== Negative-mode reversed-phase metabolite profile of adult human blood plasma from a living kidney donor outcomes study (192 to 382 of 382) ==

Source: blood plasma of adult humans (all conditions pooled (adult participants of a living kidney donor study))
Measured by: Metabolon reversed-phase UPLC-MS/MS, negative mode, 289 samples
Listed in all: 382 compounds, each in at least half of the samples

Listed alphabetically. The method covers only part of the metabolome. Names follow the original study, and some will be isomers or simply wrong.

Fibrinopeptide A (tentative): found in 229 of 289; Fibrinopeptide B (1-11); Fibrinopeptide B (1-12); Fibrinopeptide B (1-13): found in 285 of 289; gamma-CEHC; gamma-CEHC glucuronide (tentative): found in 198 of 289; gamma-Glutamylphenylalanine; gamma-Glutamyltryptophan: found in 286 of 289; gamma-Glutamyltyrosine: found in 267 of 289; Gentisic acid: found in 261 of 289; Glu-Gly-Asn-Val; Glycerol; Glycerophosphoinositol (tentative); Glycochenodeoxycholic acid.
Glycochenodeoxycholic acid 3-sulfate: found in 285 of 289; Glycochenodeoxycholic acid glucuronide; Glycocholenic acid sulfate (tentative); Glycocholic acid; Glycodeoxycholic acid: found in 269 of 289; Glycodeoxycholic acid 3-sulfate: found in 285 of 289; Glycohyocholic acid: found in 222 of 289; Glycolithocholic acid: found in 202 of 289; Glycolithocholic acid sulfate (tentative); Glycomuricholic acid: found in 238 of 289; Glycoursodeoxycholic acid; Glycoursodeoxycholic acid sulfate: found in 238 of 289; Guaiacol sulfate; Guanidinosuccinic acid: found in 277 of 289.
Guanosine: found in 217 of 289; Hexanoylglutamine: found in 269 of 289; Hexanoylglycine: found in 184 of 289; Hippuric acid; Histidine; Homovanillic acid: found in 252 of 289; Hydroquinone sulfate: found in 211 of 289; Hydroxy-CMPF (tentative); Hyocholic acid: found in 239 of 289; Hypoxanthine; Indoleacetic acid; Indoleacetylglutamine: found in 169 of 289; Indolebutyric acid: found in 190 of 289; Indolelactic acid.
Indolepropionic acid: found in 285 of 289; Indoxyl sulfate; Inosine: found in 286 of 289; Isobutyrylglycine: found in 251 of 289; Isoursodeoxycholic acid; Isoursodeoxycholic acid sulfate: found in 208 of 289; Isovaleric acid; Isovalerylglycine: found in 237 of 289; Kynurenic acid; Levulinic acid: found in 255 of 289; Linoleic acid; Linoleoyl ethanolamide: found in 263 of 289; Lithocholic acid sulfate: found in 276 of 289; LPA 16:0.
LPA 18:2 (tentative); LPA 20:4; LPC 0:0/16:0 (tentative); LPC 16:1 (tentative): found in 245 of 289; LPE 18:0 (tentative); LPG 16:0 (tentative): found in 250 of 289; LPG 18:0: found in 250 of 289; LPG 18:1 (tentative): found in 246 of 289; LPG 18:2 (tentative): found in 283 of 289; LPI 16:0 (tentative); LPI 18:0; LPI 18:1; LPI 18:2 (tentative); LPI 20:4 (tentative).
LPS 18:0 (tentative): found in 192 of 289; Malic acid; Metabolonic lactone sulfate: found in 282 of 289; Methyl 4-hydroxybenzoate sulfate: found in 286 of 289; Methyl glucopyranoside: found in 272 of 289; MG 14:0: found in 280 of 289; MG 16:0; MG 16:1 (tentative): found in 286 of 289; MG 17:1 (tentative): found in 176 of 289; MG 18:1; MG 18:2; MG 18:3: found in 255 of 289; MG 20:3; MG 20:4.
MG 22:6: found in 244 of 289; Myristic acid; N-Acetyl-2-aminooctanoic acid (tentative); N-Acetyl-beta-alanine; N-Acetylalanine; N-Acetylcitrulline: found in 191 of 289; N-Acetylglycine; N-Acetylleucine: found in 267 of 289; N-Acetylmethionine; N-Acetylphenylalanine: found in 278 of 289; N-Acetyltaurine; N-Acetylthreonine; N-Acetyltryptophan: found in 273 of 289; N-Acetyltyrosine: found in 205 of 289.
N-Acetylvaline; N-delta-Acetylornithine; N-Formylmethionine; N-Linoleoylserine (tentative): found in 191 of 289; N-Oleoylserine: found in 281 of 289; N-Oleoyltaurine: found in 253 of 289; N-Palmitoylglycine; N-Stearoylserine (tentative): found in 260 of 289; N-Stearoyltaurine: found in 209 of 289; N1-Methyl-2-pyridone-5-carboxamide; N2,N5-Diacetylornithine: found in 192 of 289; N4-Acetylcytidine: found in 157 of 289; N6-Acetyllysine; N6-Carbamoylthreonyladenosine.
N6-Succinyladenosine: found in 164 of 289; Nonadecanoic acid; Nonanoic acid; o-Cresol sulfate: found in 275 of 289; O-Sulfotyrosine; Octadecadienedioic acid (tentative): found in 286 of 289; Octadecenedioic acid; Oleic acid or Vaccenic acid; Oleoyl ethanolamide: found in 283 of 289; Oxalic acid; p-Cresol glucuronide (tentative): found in 273 of 289; p-Cresol sulfate; Palmitic acid; Palmitoleic acid.
Palmitoyl ethanolamide; Pantoic acid: found in 242 of 289; Pantothenic acid; Paraxanthine: found in 245 of 289; Pentadecanoic acid; Perfluorooctanoic acid: found in 286 of 289; Phe-Gly: found in 160 of 289; Phenol sulfate; Phenylacetic acid: found in 286 of 289; Phenylacetylglutamic acid: found in 155 of 289; Phenylacetylglutamine; Phenyllactic acid; Phenylpyruvic acid: found in 284 of 289; Phosphoethanolamine: found in 240 of 289.
Phytanic acid; Picolinoylglycine: found in 260 of 289; Pregnanediol-3-glucuronide: found in 285 of 289; Pregnenediol disulfate (tentative); Pregnenediol sulfate (tentative); Pregnenetriol disulfate (tentative); Pregnenetriol sulfate (tentative); Pregnenolone sulfate: found in 276 of 289; Propionylglycine: found in 267 of 289; Propyl 4-hydroxybenzoate sulfate: found in 233 of 289; Propylparaben: found in 184 of 289; Pseudouridine; Pyroglutamic acid; Pyrraline: found in 228 of 289.
S-Adenosylhomocysteine: found in 252 of 289; S-Methylcysteine; Saccharin: found in 191 of 289; Salicylic acid; Salicyluric acid: found in 280 of 289; Sebacic acid: found in 256 of 289; Stearic acid; Stearidonic acid; Succinimide: found in 228 of 289; Sulfate (tentative); Tartaric acid: found in 212 of 289; Tartronic acid; Taurochenodeoxycholic acid: found in 284 of 289; Taurochenodeoxycholic acid 3-sulfate: found in 210 of 289.
Taurocholenate sulfate (tentative); Taurocholic acid: found in 218 of 289; Taurodeoxycholic acid: found in 272 of 289; Taurodeoxycholic acid 3-sulfate: found in 244 of 289; Taurolithocholic acid 3-sulfate: found in 285 of 289; Tetradecadienedioic acid (tentative): found in 269 of 289; Theophylline: found in 265 of 289; Threonylphenylalanine: found in 209 of 289; Thymol sulfate: found in 272 of 289; Thyroxine; trans-3,4-Methyleneheptanoic acid: found in 261 of 289; Tridecenedioic acid (tentative); Tyramine O-sulfate: found in 209 of 289; Undecanedioic acid: found in 255 of 289.
Uracil: found in 259 of 289; Uric acid; Uridine; Ursodeoxycholic acid: found in 220 of 289; Valeric acid: found in 273 of 289; Vanillactic acid: found in 215 of 289; Vanilloylglycine: found in 160 of 289; Vanillylmandelic acid: found in 285 of 289; Xanthurenic acid: found in 164 of 289.